Title: UBE2D1 Ubiquitin conjugating enzyme E2 D1 in Macaca fascicularis

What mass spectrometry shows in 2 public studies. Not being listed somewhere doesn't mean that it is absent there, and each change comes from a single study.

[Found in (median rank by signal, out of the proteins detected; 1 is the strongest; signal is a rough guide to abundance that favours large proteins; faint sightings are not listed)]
cerebral cortex | rank 240 of 5300 (1 study)
spinal cord | rank 330 of 5200 (1 study)
sperm | rank 310 of 1500 (1 study)